SM 18:1;O2/26:0

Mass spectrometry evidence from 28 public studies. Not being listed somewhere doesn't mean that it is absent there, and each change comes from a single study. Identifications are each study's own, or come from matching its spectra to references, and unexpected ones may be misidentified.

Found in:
- blood plasma (Homo sapiens): 6 studies
- liver (Mus musculus): 6 studies
- liver (Homo sapiens): 1 study
- urine (Homo sapiens): 1 study
- dedifferentiated liposarcoma cells (Homo sapiens): 1 study
- dermal fibroblasts (Homo sapiens): 1 study
- melanoma xenograft tumor (Homo sapiens with Mus musculus): 1 study
- esophagus (Homo sapiens): 1 study
- blood serum (Homo sapiens): 1 study
- MCF-7 cells (Homo sapiens): 1 study
- T-47D cells (Homo sapiens): 1 study
- A549 cells (Homo sapiens): 1 study
- T3M4 cells (Homo sapiens): 1 study
- eye (Mus musculus): 1 study
- epididymal adipose tissue (Mus musculus): 1 study
- cerebral cortex (Mus musculus): 1 study
- skeletal muscle (Mus musculus): 1 study
- RAW264.7 cells (Mus musculus): 1 study
- bone marrow-derived macrophages (Mus musculus): 1 study
- liver tumor (Mus musculus): 1 study
- cortical neurons (Mus musculus): 1 study
- blood plasma (Mus musculus): 1 study
- spleen (Myotis lucifugus): 1 study
- spleen (Myotis lucifugus with Pseudogymnoascus destructans): 1 study

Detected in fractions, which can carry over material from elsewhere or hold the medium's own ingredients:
- SH-SY5Y cells, endolysosomes (Homo sapiens): 1 study
- U2OS cells, mitochondria (Homo sapiens): 1 study
- U2OS cells, SMA-solubilized mitochondrial membranes (Homo sapiens): 1 study
- RAW264.7 cells, dense microsomes (Mus musculus): 1 study
- RAW264.7 cells, mitochondria (Mus musculus): 1 study
- RAW264.7 cells, nucleus (Mus musculus): 1 study
- RAW264.7 cells, plasma membrane (Mus musculus): 1 study

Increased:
- plasma of mice bearing A375 human melanoma xenografts | long-chain triglyceride ketogenic diet vs control diet | 1.8x (n=11)
- plasma of mice bearing A375 human melanoma xenografts | LCT-MCT ketogenic diet vs control diet | 1.8x (n=10)
- plasma of mice bearing WM3000 human melanoma xenografts | long-chain triglyceride ketogenic diet vs control diet | 1.9x (n=12)
- plasma of mice bearing WM3000 human melanoma xenografts | LCT-MCT ketogenic diet vs control diet | 2x (n=12); this study has 4 more such comparisons
- bone marrow-derived macrophages from male C57BL/6J mice | TLR2 ligand (48 h) vs untreated | 1.7x (n=4)
- bone marrow-derived macrophages from male C57BL/6J mice | TLR4 ligand (48 h) vs untreated | 1.6x (n=4)
- bone marrow-derived macrophages from male C57BL/6J mice | TLR7 ligand (48 h) vs untreated | 1.8x (n=4)
- bone marrow-derived macrophages from male C57BL/6J mice | TLR9 ligand (48 h) vs untreated | 1.9x (n=4)
- bone marrow-derived macrophages differentiated in culture from C57BL/6J mice | TLR7 ligand (24 h) vs untreated | 1.6x (n=4)
- bone marrow-derived macrophages differentiated in culture from C57BL/6J mice | TLR9 ligand (24 h) vs untreated | 1.5x (n=4)
- bone marrow-derived macrophages differentiated in culture from C57BL/6J mice | TLR7 ligand (48 h) vs untreated | 1.6x (n=4)
- bone marrow-derived macrophages from C57BL/6J mice | TLR2 ligand (48 h) vs untreated, wild type | 1.8x (n=4)
- bone marrow-derived macrophages from C57BL/6J mice | TLR3 ligand (48 h) vs untreated, wild type | 1.5x (n=3)
- bone marrow-derived macrophages from C57BL/6J mice | TLR4 ligand (48 h) vs untreated, wild type | 1.9x (n=4)
- bone marrow-derived macrophages from C57BL/6J mice | TLR3 ligand (48 h) vs untreated, TRIF knockout | 1.7x (n=4)
- bone marrow-derived macrophages from C57BL/6J mice | TLR4 ligand (48 h) vs untreated, TRIF knockout | 1.6x (n=3)
- bone marrow-derived macrophages from C57BL/6J mice | TLR2 ligand (48 h) vs untreated | 1.5x (n=4)
- bone marrow-derived macrophages from C57BL/6J mice | TLR4 ligand (48 h) vs untreated | 1.6x (n=4)
- bone marrow-derived macrophages from C57BL/6J mice | TLR7 ligand (48 h) vs untreated | 1.7x (n=4)
- bone marrow-derived macrophages from C57BL/6J mice, wild-type | TLR4 ligand vs untreated | 1.6x (n=4)
- bone marrow-derived macrophages from C57BL/6J mice, wild-type | TLR4 ligand plus interferon-gamma vs untreated | 1.7x (n=4)
- liver of male C57BL/6J mice | aged (112 weeks) vs young (8 weeks) | 1.7x (n=5)
- human MCF-7 breast cancer cells | giredestrant (2 days) vs DMSO | 1.5x (n=4)
- human MCF-7 breast cancer cells | giredestrant (7 days) vs DMSO | 3x (n=4)
- human MCF-7 breast cancer cells | giredestrant (14 days) vs DMSO | 4.1x (n=4)
- human MCF-7 breast cancer cells | giredestrant (1 nM, 7 days) vs DMSO | 2.5x (n=4)
- human MCF-7 breast cancer cells | palbociclib (200 nM, 7 days) vs DMSO | 2.1x (n=4)
- human MCF-7 breast cancer cells | giredestrant plus palbociclib (7 days) vs DMSO | 2.7x (n=4)

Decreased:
- esophageal biopsy tissue from patients | esophageal adenocarcinoma vs healthy normal esophagus | 3.6x (n=10)